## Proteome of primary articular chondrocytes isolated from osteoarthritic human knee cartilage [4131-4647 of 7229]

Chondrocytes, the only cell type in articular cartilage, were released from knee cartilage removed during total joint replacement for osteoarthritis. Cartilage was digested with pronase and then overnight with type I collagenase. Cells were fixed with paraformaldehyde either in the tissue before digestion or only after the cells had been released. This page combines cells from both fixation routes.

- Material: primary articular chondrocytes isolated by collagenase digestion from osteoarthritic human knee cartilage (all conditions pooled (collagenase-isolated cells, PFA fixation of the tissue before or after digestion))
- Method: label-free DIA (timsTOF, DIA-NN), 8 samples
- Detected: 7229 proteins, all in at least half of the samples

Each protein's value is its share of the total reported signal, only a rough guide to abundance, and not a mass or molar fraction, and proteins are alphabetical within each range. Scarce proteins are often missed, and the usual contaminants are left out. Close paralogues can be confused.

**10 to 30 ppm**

- AATF
- ABAT
- ABTB3
- ACAD11
- ADIPOQ
- ADPRH
- AGPAT1
- AGPAT2
- AKAP10
- AKAP13
- ALDH5A1
- ALG1
- ANKS1A
- ANO6
- AOC2
- AP3M2
- ARFGEF1
- ARHGAP10
- ARHGAP35
- ARHGEF17
- ARHGEF40
- ARHGEF6
- ARL5B
- ASAP3
- ASDURF
- ATG9A
- ATP1B2
- ATP6AP2
- ATP6V0A2
- AVEN
- BBS5
- BCAS3
- BCL2L1
- BDH1
- BECN1
- BET1
- BICD2
- BLOC1S6
- BOD1
- BOP1
- BORCS7
- BPTF
- BRD3
- BRK1
- C10orf105
- C1GALT1
- C2CD5
- C2orf76
- C5orf24
- CALHM2
- CAMKK1
- CAMLG
- CAPN7
- CASKIN2
- CASP3
- CBX7
- CCDC127
- CCDC134
- CCDC8
- CCM2
- CD99
- CDC23
- CDC37L1
- CDC42EP1
- CDK9
- CDKN1A
- CEP250
- CEP97
- CERS2
- CFAP36
- CHD2
- CHD8
- CHKB
- CIAO3
- CLIP2
- CLPP
- CMC1
- CNOT10
- CNOT2
- CNOT7
- COL18A1
- COMMD4
- COMMD7
- COQ10B
- CP
- CPNE8
- CPSF2
- CRELD2
- CRTC1
- CSAD
- CTDSPL2
- CTNNB1
- CWC27
- CWF19L1
- CYLD
- D2HGDH
- DAP3
- DCAF5
- DCP1A
- DCP1B
- DDX27
- DDX47
- DDX54
- DENND4C
- DEPDC5
- DMAP1
- DNAJB12
- DNAJC25
- DNAJC5
- DOCK11
- DOHH
- DPM3
- DRAP1
- DSP
- DSTYK
- DUS2
- DVL2
- DYRK1A
- EARS2
- EDEM3
- EEF1AKMT4
- EFEMP1
- EFR3A
- EIF4E3
- ELAC2
- ELOVL5
- ENG
- ENGASE
- ENOSF1
- EP300
- EPB41L3
- EPB41L5
- EPDR1
- ERG28
- ERGIC3
- ERI1
- EXOSC1
- F10
- FAAH
- FAM136A
- FAM210A
- FAM3A
- FAM50A
- FAM8A1
- FAM91A1
- FBXL8
- FBXO3
- FBXO42
- FBXO44
- FDX1
- FEN1
- FGFR2
- FOXP1
- FPGS
- FPGT
- FRG1
- FRMD8
- FRZB
- FUT4
- FXR2
- GAPDHS
- GAS7
- GATAD2A
- GBP4
- GCC1
- GFOD1
- GK
- GLE1
- GLRX5
- GNPAT
- GOLGA1
- GORAB
- GPALPP1
- GPAT4
- GPC6
- GPR89A/GPR89B
- GPRC5A
- GRK2
- GSK3A
- GTF2B
- GTF3C4
- GTF3C5
- GXYLT1
- HACE1
- HARS2
- HDAC3
- HDAC8
- HGH1
- HLA-B
- HMBS
- HMG20A
- HS1BP3
- HS3ST3B1
- HSPB2
- HTATIP2
- IDS
- IFT22
- IFT57
- IFT80
- IGFBP7
- IKBKB
- IMPACT
- INTS14
- INTS5
- INTS8
- IPO11
- IPO8
- IRF2BPL
- ISCU
- ITM2C
- ITPR1
- ITPRIPL2
- ITSN2
- JAGN1
- JPT2
- KBTBD4
- KCTD21
- KCTD9
- KIF13A
- KIF3A
- KIRREL1
- KXD1
- LACTB
- LARP6
- LAS1L
- LCP1
- LECT2
- LIN7B
- LMBRD2
- LRCH3
- LRRC14
- LRSAM1
- LSG1
- LSP1
- LTBP3
- LUZP1
- LYAR
- MAFK
- MALT1
- MAP1B
- MAP3K2
- MAP3K20
- MAPDA
- MAPK7
- MAPK8
- MARCHF5
- MARK2
- MATN2
- MB21D2
- MBOAT1
- MCU
- MDFIC
- MECR
- MED18
- MEDAG
- MET
- METTL1
- MICU2
- MINDY3
- MLST8
- MMS19
- MPC1
- MPHOSPH6
- MPP1
- MPP7
- MRPL11
- MRPL38
- MRPL43
- MRPL47
- MRPL50
- MRPL53
- MRPL58
- MRPS26
- MRPS30
- MRPS35
- MSH6
- MSRB2
- MTFR1L
- MTHFS
- MTMR11
- MTURN
- MTX1
- MVK
- MXRA8
- MYLK
- NAA25
- NAT1
- NCOR1
- NCOR2
- NDC1
- NDRG3
- NEDD1
- NF1
- NFAT5
- NFKBIA
- NHLRC1
- NIPBL
- NLRX1
- NMI
- NMRK1
- NOL11
- NOL9
- NTAN1
- NUBPL
- NUDT12
- NUDT16L1
- NUP42
- OXSM
- PAFAH2
- PAK1IP1
- PARP14
- PCID2
- PDCL
- PDCL3
- PDRG1
- PEX5
- PGAM2
- PGGHG
- PHC2
- PHC3
- PHF1
- PHF14
- PHF3
- PIGG
- PIGU
- PIGW
- PIK3CA
- PIP4P1
- PIPSL
- PLCD3
- PLEKHA1
- PLEKHA3
- PLIN2
- PLPP3
- PNISR
- PNPT1
- POLR1D
- POLR3A
- POLR3D
- POM121C
- PPID
- PPP1R14B
- PPT2
- PREPL
- PRKAR1B
- PRKCZ
- PTDSS2
- PTGR3
- PTPN14
- PTPRD
- PUM2
- PXDN
- PXK
- PXYLP1
- QRSL1
- QTRT2
- RAB11FIP2
- RAB43
- RABGAP1
- RABGAP1L
- RALGAPA1
- RANBP6
- RAP2C
- RAPGEF2
- RASSF8
- RBM17
- RBM19
- RBM27
- RBM33
- RBM42
- RBM5
- RBMS2
- RBPMS
- RBSN
- RERG
- RFTN2
- RFX1
- RGS3
- RIOK1
- RIOK3
- RIPOR1
- RMC1
- RMND5A
- RNASE6
- RNASEL
- RNF2
- RNF214
- RNF31
- RP2
- RPAP1
- RPRD2
- RRAS2
- RRP9
- RSPRY1
- SAP130
- SAP30
- SAP30BP
- SARS2
- SCRN3
- SCYL2
- SDE2
- SECISBP2L
- SELENOT
- SEPHS2
- SERPINI1
- SESTD1
- SETD1A
- SETMAR
- SFT2D3
- SHC1
- SIGMAR1
- SLC25A15
- SLC27A3
- SLC27A4
- SLC2A3
- SLC33A1
- SLC35B3
- SLC67A1
- SLMAP
- SMAP2
- SMARCAD1
- SMCHD1
- SMPD1
- SMUG1
- SMYD5
- SNX24
- SNX29
- SOS1
- SPAST
- SPINT2
- SPNS1
- SPPL2B
- SQLE
- SRA1
- SRCAP
- SRPK2
- SSU72
- ST6GALNAC4
- ST7
- STAU2
- STMN1
- STS
- STX17
- TACO1
- TADA1
- TANGO2
- TANK
- TATDN3
- TBC1D8B
- TBCC
- TCAF1
- TESK2
- TEX264
- TFCP2
- TGFB1
- TGFBR2
- TIA1
- TM7SF2
- TMEM120A
- TMEM209
- TMEM222
- TOE1
- TOMM20
- TP53BP2
- TP53I11
- TP53I3
- TPK1
- TRAF6
- TRAPPC9
- TRIM38
- TRIO
- TRIP10
- TRMT2A
- TSKU
- TSR1
- TXN2
- TXNIP
- UBE2F
- UBTD1
- UHRF2
- UPF3B
- UPP1
- URI1
- USP11
- USP13
- USP16
- USP4
- USP48
- VAMP5
- VAV3
- VCAM1
- VIPAS39
- VMA12
- VPS50
- VPS8
- VWA1
- WDFY3
- WDR24
- WDR36
- WDR37
- WDR54
- WRAP53
- XPO5
- XYLT1
- YARS2
- YPEL5
- YTHDC2
- ZFYVE16
- ZMYND11
- ZMYND8
- ZNF185
- ZNF24
- ZNF330
- ZNF346
- ZNF579
- ZNF787
- ZNF830